Title: SRP68 (Signal recognition particle subunit SRP68) in Saccharomyces cerevisiae

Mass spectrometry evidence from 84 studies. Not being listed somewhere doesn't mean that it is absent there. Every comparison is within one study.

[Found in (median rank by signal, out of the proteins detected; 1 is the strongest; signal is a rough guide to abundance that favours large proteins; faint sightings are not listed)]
  cultured cells; no. 900 of 3200 (73 studies, middle half 780 to 1100)
  meiotic cells; no. 960 of 2600 (1 study)
  colonies; no. 1200 of 2500 (1 study)

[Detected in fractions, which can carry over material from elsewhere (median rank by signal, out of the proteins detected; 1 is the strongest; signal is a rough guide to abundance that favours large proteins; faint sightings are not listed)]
  cultured cells, ribosomes; no. 140 of 1900 (1 study)
  cultured cells, chromatin; no. 680 of 4300 (2 studies, 590 to 780)
  cultured cells, insoluble fraction; no. 610 of 3000 (2 studies, 500 to 720)
  cultured cells, soluble fraction; no. 660 of 2700 (1 study)
  cultured cells, carbonate-washed membranes; no. 790 of 2900 (1 study)

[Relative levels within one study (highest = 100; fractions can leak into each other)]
  fractions of cultured cells: cytosol 100, 6,000 g pellet 58, 1,000 g pellet 57, 3,000 g pellet 57, down to 78,000 g pellet 31

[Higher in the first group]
  0.45 mM H2O2 (15 min) vs untreated, monosome fraction — sucrose gradient fractions of formaldehyde-crosslinked cytoplasmic extracts from Saccharomyces cerevisiae BY4741 cells — 2.6-fold (n=4)

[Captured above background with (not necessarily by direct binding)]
  UV-crosslinked photoreactive cholesterol pull-down vs non-crosslinked control — cytosol fraction of Saccharomyces cerevisiae enriched for sterol-binding proteins, captured with photoreactive clickable cholesterol — 2.1-fold (n=4)
  Taf2-Flag pull-down vs untagged strain — anti-FLAG pull-downs from Saccharomyces cerevisiae cells — 3.2-fold (n=3)
  FLAG-tagged Jlp2 pull-down vs HA-tagged Jlp2 control — anti-FLAG pull-downs from Saccharomyces cerevisiae cells — 12-fold (n=4)

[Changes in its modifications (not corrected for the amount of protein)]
  S23 phosphorylation (P38687): 8 days of starvation vs exponential growth, both untreated — Saccharomyces cerevisiae cells grown in SD medium — quantified only in day 8 untreated (n=3)
  S572 phosphorylation (P38687): 8 days of starvation vs exponential growth, both untreated — Saccharomyces cerevisiae cells grown in SD medium — 2.4-fold higher (n=3)
  S572 phosphorylation (P38687): heat shock vs exponential growth, both untreated — Saccharomyces cerevisiae cells grown in SD medium — 3.9-fold higher (n=3)
  T249 phosphorylation (P38687): nitrogen starvation vs exponential growth, wild type — Saccharomyces cerevisiae wild-type cells grown in synthetic dextrose complete medium — 2.5-fold higher (n=6)
  T576 phosphorylation (P38687): 8 days of starvation vs exponential growth, both untreated — Saccharomyces cerevisiae cells grown in SD medium — quantified only in day 8 untreated (n=3)